Title: VIT_14s0068g00720 Ribonuclease in Vitis vinifera [D7SVE1]

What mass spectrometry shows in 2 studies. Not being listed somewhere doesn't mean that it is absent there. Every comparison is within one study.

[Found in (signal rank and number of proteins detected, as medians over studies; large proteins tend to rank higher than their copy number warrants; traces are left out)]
  young leaf (Vitis vinifera with Grapevine red blotch virus) [#740 of 2400 (1 study)]
  young leaf [#870 of 2400 (1 study)]
  berry mesocarp [#700 of 1400 (1 study)]
  leaf petiole (Vitis vinifera with Grapevine red blotch virus) [#1200 of 4000 (1 study)]
  leaf petiole [#1600 of 3900 (1 study)]
  leaf (Vitis vinifera with Grapevine red blotch virus) [#1500 of 3000 (1 study)]
  leaf [#1500 of 2900 (1 study)]

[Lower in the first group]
  berry mesocarp of Niagara Rosada grapevine; veraison vs pre-veraison: 2.9-fold (n=3)
  berry mesocarp of Niagara Rosada grapevine; post-veraison vs pre-veraison: 7.1-fold (n=3)
  berry mesocarp of Niagara Rosada grapevine; post-veraison vs veraison: 2-fold (n=3)